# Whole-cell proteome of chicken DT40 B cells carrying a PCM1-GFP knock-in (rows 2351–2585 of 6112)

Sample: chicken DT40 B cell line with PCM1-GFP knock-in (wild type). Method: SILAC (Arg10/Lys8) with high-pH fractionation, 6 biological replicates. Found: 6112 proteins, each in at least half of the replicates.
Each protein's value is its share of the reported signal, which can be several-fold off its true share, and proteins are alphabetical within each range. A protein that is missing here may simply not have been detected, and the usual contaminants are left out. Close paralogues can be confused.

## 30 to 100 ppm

| gene or accession | protein name |
| --- | --- |
| A0A1D5NTX9 | Uncharacterized protein |
| A0A1D5NUQ6 | Uncharacterized protein |
| A0A1D5P766 | Uncharacterized protein |
| A0A1D5P7K0 | Uncharacterized protein |
| A0A1D5PCZ7 | Isoform of A0A1D5P8P2, Uncharacterized protein |
| A0A1D5PDK9 | Uncharacterized protein |
| A0A1D5PF37 | Uncharacterized protein |
| A0A1D5PGL5 | Uncharacterized protein |
| A0A1D5PHD4 | Uncharacterized protein |
| A0A1D5PJV3 | Uncharacterized protein |
| A0A1D5PMZ2 | Uncharacterized protein |
| A0A1D5PQA6 | Uncharacterized protein |
| A0A1D5PR75 | Uncharacterized protein |
| A0A1D5PSD3 | Uncharacterized protein |
| A0A1D5PTX1 | Uncharacterized protein |
| A0A1D5PY54 | Uncharacterized protein |
| A0A1L1RKR8 | Uncharacterized protein |
| ACBD5 | Acyl-CoA-binding domain-containing protein 5 |
| ADPRS | ADP-ribosylhydrolase ARH3 |
| AGO3 | Protein argonaute-3 |
| AKR1B1L | Isoform of A0A1D5P6C0, Uncharacterized protein |
| ALDH4A1 | Uncharacterized protein |
| AMACR | Uncharacterized protein |
| ANAPC2 | Anaphase-promoting complex subunit 2 |
| AP3M1 | AP-3 complex subunit mu-1 |
| APOOL | MICOS complex subunit MIC27 |
| ARFIP2 | Uncharacterized protein |
| ARL8A | ADP-ribosylation factor-like protein 8A |
| ARMC6 | Uncharacterized protein |
| ARNT | Isoform of Q98SN3, Uncharacterized protein |
| ASCC1 | Isoform of A0A1D5PKQ5, Uncharacterized protein |
| ascc3 | Activating signal cointegrator 1 complex subunit 3 |
| ASMTL | Uncharacterized protein |
| ATAD1 | Uncharacterized protein |
| ATAD2B | Uncharacterized protein |
| ATF2 | Cyclic AMP-dependent transcription factor ATF-2 |
| ATP6V1H | Uncharacterized protein |
| BNIP1 | Uncharacterized protein |
| CALCOCO2 | Uncharacterized protein |
| CDK5 | Uncharacterized protein |
| CEP135 | Isoform of A0A1D5PSB6, Uncharacterized protein |
| CHMP2A | Charged multivesicular body protein 2a |
| CHMP5 | Uncharacterized protein |
| CHMP7 | Charged multivesicular body protein 7 |
| CHUK | Inhibitor of nuclear factor kappa-B kinase subunit alpha |
| CKS1B | Isoform of R4GMI4, Cyclin-dependent kinases regulatory subunit |
| COG4 | Uncharacterized protein |
| COG6 | Uncharacterized protein |
| COIL | Uncharacterized protein |
| COMMD6 | Uncharacterized protein |
| COMT | Uncharacterized protein |
| CPT1A | Carnitine palmitoyltransferase I |
| CRAT | Uncharacterized protein |
| DCK | Deoxycytidine kinase |
| DDT | D-dopachrome decarboxylase |
| DDX20 | Uncharacterized protein |
| DECR2 | Isoform of F1NG68, Uncharacterized protein |
| DHCR7 | Uncharacterized protein |
| DYNLT1 | Uncharacterized protein |
| E1BU96 | Uncharacterized protein |
| E1BUR3 | Uncharacterized protein |
| E1BWF8 | Isoform of A0A1D5PC53, Uncharacterized protein |
| E1C411 | Uncharacterized protein |
| E1C8I2 | Uncharacterized protein |
| EARS2 | Nondiscriminating glutamyl-tRNA synthetase EARS2, mitochondrial |
| EIF4ENIF1 | Uncharacterized protein |
| EMG1 | Uncharacterized protein |
| EPN2 | Uncharacterized protein |
| ERI1 | Uncharacterized protein |
| EXOC2 | Uncharacterized protein |
| EXOC3 | Uncharacterized protein |
| EXOC4 | Uncharacterized protein |
| F1NQA5 | Uncharacterized protein |
| F1P1S6 | Actin-related protein 2/3 complex subunit 5 |
| F1P2P4 | ATP-dependent (S)-NAD(P)H-hydrate dehydratase |
| F1P4U8 | Uncharacterized protein |
| F1P5B8 | Uncharacterized protein |
| FAM114A2 | Uncharacterized protein |
| FAM133 | Protein FAM133 |
| FAM184A | Uncharacterized protein |
| FAM76A | Protein FAM76A |
| FGD3 | Isoform of A0A1D5NVP9, Uncharacterized protein |
| FGFR1OP2 | FGFR1 oncogene partner 2 homolog |
| FLII | Uncharacterized protein |
| GAA | Uncharacterized protein |
| GCSH | Glycine cleavage system H protein, mitochondrial |
| GEMIN4 | Uncharacterized protein |
| Gga.54066 | Uncharacterized protein |
| GORASP2 | Isoform of A0A1L1RPN9, Uncharacterized protein |
| GPATCH1 | Isoform of F1NUA0, Uncharacterized protein |
| GYG1 | Uncharacterized protein |
| HAT1 | Isoform of F1P5A3, Uncharacterized protein |
| HAUS8 | Isoform of E1BQW3, Uncharacterized protein |
| HDDC2 | Uncharacterized protein |
| HERC1 | Uncharacterized protein |
| HGS | Uncharacterized protein |
| HMGCR | 3-hydroxy-3-methylglutaryl coenzyme A reductase |
| HMOX2 | Uncharacterized protein |
| HOOK1 | Protein Hook homolog 1 |
| HYI | Hydroxypyruvate isomerase |
| HZGJ | Protein phospatase 3 regulatory subunit B alpha isoform type 1 |
| IFRD1 | Uncharacterized protein |
| INTS2 | Integrator complex subunit 2 |
| ITGA4 | Uncharacterized protein |
| ITGB2 | Integrin beta |
| KDM3A | Lysine-specific demethylase 3A |
| KIAA0196 | Uncharacterized protein |
| KIF23 | Kinesin-like protein |
| Kifbp | KIF-binding protein |
| L3HYPDH | Uncharacterized protein |
| LANCL1 | Isoform of A0A1D5PYA4, Uncharacterized protein |
| LMNA | Lamin-A |
| LOC100857525 | Isoform of A0A1D5P452, Uncharacterized protein |
| LOC425324 | Isoform of A0A1D5PUC4, Uncharacterized protein |
| LPCAT3 | Uncharacterized protein |
| LPP | Lipoma-preferred partner homolog |
| LRRC70 | Isoform of E1C0J5, Uncharacterized protein |
| LSM12 | Protein LSM12 |
| LTN1 | E3 ubiquitin-protein ligase listerin |
| MAX | Protein max |
| MCCC1 | Uncharacterized protein |
| MED17 | Mediator of RNA polymerase II transcription subunit 17 |
| METTL13 | Uncharacterized protein |
| METTL8 | Uncharacterized protein |
| MLH1 | Uncharacterized protein |
| MOSPD2 | Uncharacterized protein |
| MRPL13 | Isoform of A0A1D5P2Y3, Uncharacterized protein |
| MRPL45 | Uncharacterized protein |
| MRPL48 | Isoform of A0A1D5PT30, Uncharacterized protein |
| MRPS10 | Uncharacterized protein |
| MRPS25 | Uncharacterized protein |
| MTERF3 | Transcription termination factor 3, mitochondrial |
| NAA20 | Isoform of E1C474, Uncharacterized protein |
| NCOA5 | Uncharacterized protein |
| NDUFA9 | Uncharacterized protein |
| NDUFAF2 | Uncharacterized protein |
| NDUFB5 | Uncharacterized protein |
| NDUFB6 | Uncharacterized protein |
| NDUFS7 | Uncharacterized protein |
| NECAP1 | Uncharacterized protein |
| NFRKB | Uncharacterized protein |
| NIP7 | 60S ribosome subunit biogenesis protein NIP7 homolog |
| NOA1 | Uncharacterized protein |
| NRAS/HRAS | GTPase NRas |
| NSMAF | Uncharacterized protein |
| NUBP2 | Cytosolic Fe-S cluster assembly factor NUBP2 |
| NVL | Uncharacterized protein |
| P4HA1 | Prolyl 4-hydroxylase subunit alpha-1 |
| PAAF1 | Proteasomal ATPase-associated factor 1 |
| PCCB | Isoform of A0A1D5P592, Uncharacterized protein |
| PCF11 | Uncharacterized protein |
| PCID2 | Uncharacterized protein |
| PCYOX1L | Uncharacterized protein |
| PCYT1A | Uncharacterized protein |
| PDCL3 | Uncharacterized protein |
| PIK3CG | Uncharacterized protein |
| PLIN2 | Isoform of F7BYG6, Perilipin |
| PLK1 | Serine/threonine-protein kinase PLK |
| PM20D1 | N-fatty-acyl-amino acid synthase/hydrolase PM20D1 |
| POLR2L | Uncharacterized protein |
| POLR3B | DNA-directed RNA polymerase subunit beta |
| PPIL3 | Peptidyl-prolyl cis-trans isomerase-like 3 |
| PPM1B | Uncharacterized protein |
| PPP2R5A | Uncharacterized protein |
| PPP4R2 | Serine/threonine-protein phosphatase 4 regulatory subunit 2 |
| PRORSD1P | Uncharacterized protein |
| PRPF18 | Uncharacterized protein |
| PRRC1 | Protein PRRC1 |
| PSAT1 | Phosphoserine aminotransferase |
| PTP4A2 | Isoform of A0A1D5PVR6, Uncharacterized protein |
| QDPR | Uncharacterized protein |
| QRICH1 | Uncharacterized protein |
| R4GJ36 | Uncharacterized protein |
| RAB14 | Ras-related protein Rab-14 |
| RBBP7 | Histone-binding protein RBBP7 |
| RBM38/RBM24 | RNA-binding protein 38 |
| RBM7 | Uncharacterized protein |
| RC3H1 | Isoform of E1BZI9, Uncharacterized protein |
| RECQL5 | Uncharacterized protein |
| RELA | Transcription factor p65 |
| RIOK3 | Uncharacterized protein |
| RNF123 | Uncharacterized protein |
| RPE | Isoform of F1NT24, Uncharacterized protein |
| RPS6KA5 | Ribosomal protein S6 kinase alpha-5 |
| RPUSD2 | Pseudouridine synthase |
| RRAS2 | Putative uncharacterized protein |
| SASS6 | Spindle assembly abnormal protein 6 homolog |
| SCFD2 | Sec1 family domain containing 2 |
| SDF4 | 45 kDa calcium-binding protein |
| SIK3 | Uncharacterized protein |
| SLC33A1 | Uncharacterized protein |
| SLC38A2 | Sodium-coupled neutral amino acid symporter 2 |
| SLC4A1AP | Uncharacterized protein |
| SMG8 | Isoform of E1BZ78, Uncharacterized protein |
| SMPD4 | Isoform of E1BQB7, Uncharacterized protein |
| SNF8 | Vacuolar-sorting protein SNF8 |
| SNRPG | Uncharacterized protein |
| SPAST | Spastin |
| SPC25 | Isoform of A0A1L1RXV1, Uncharacterized protein |
| STX2 | Isoform of A0A1D5PY18, Uncharacterized protein |
| SUCLG1 | Uncharacterized protein |
| SURF1 | Surfeit locus protein 1 |
| SUV39H1 | Histone-lysine N-methyltransferase |
| TAF12 | Uncharacterized protein |
| TAF15 | Uncharacterized protein |
| TBC1D5 | Isoform of E1BRI4, Uncharacterized protein |
| TBCE | Uncharacterized protein |
| TBK1 | Uncharacterized protein |
| TCEB3 | Uncharacterized protein |
| TIMMDC1 | Uncharacterized protein |
| TMCO1 | Isoform of A0A1L1RIN1, Uncharacterized protein |
| TMEM30A | Cell cycle control protein 50A |
| TNPO3 | Uncharacterized protein |
| TRAPPC12 | Uncharacterized protein |
| TRMT10A | Uncharacterized protein |
| TSG101 | Uncharacterized protein |
| TTC37 | SKI3 subunit of superkiller complex |
| UBE2J1 | Isoform of A0A1D5PTM0, Uncharacterized protein |
| UBLCP1 | Ubiquitin-like domain-containing CTD phosphatase 1 |
| UCK2 | Uridine kinase |
| UFD1L | Ubiquitin recognition factor in ER-associated degradation protein 1 |
| UHRF1 | Uncharacterized protein |
| UTP11 | U3 small nucleolar RNA-associated protein 11 |
| VPRBP | DDB1- and CUL4-associated factor 1 |
| VPS50 | Syndetin |
| VTI1B | Uncharacterized protein |
| WASHC1 | WASH complex subunit 1 |
| WDR26 | Isoform of A0A1D5PWJ6, Uncharacterized protein |
| WDR33 | Uncharacterized protein |
| WDR47 | Uncharacterized protein |
| WDR81 | Uncharacterized protein |
| XRCC5 | Uncharacterized protein |
| XRN1 | Uncharacterized protein |
| ZGPAT | Uncharacterized protein |
| ZNF512 | Uncharacterized protein |